## TG 16:0_20:4_22:5

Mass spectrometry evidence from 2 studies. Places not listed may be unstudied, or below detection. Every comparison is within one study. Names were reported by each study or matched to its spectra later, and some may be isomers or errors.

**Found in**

- blood plasma (Homo sapiens) [1 study]
- lung (Mus musculus) [1 study]
- lung (Mus musculus with Mycobacterium tuberculosis) [1 study]

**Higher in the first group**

- blood plasma of adult human donors | diabetic kidney disease vs healthy control | 1.5x (n=15)

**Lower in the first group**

- lung of adult female BALB/c mice | 12 weeks after Mycobacterium tuberculosis infection vs uninfected | 1.6x (n=5)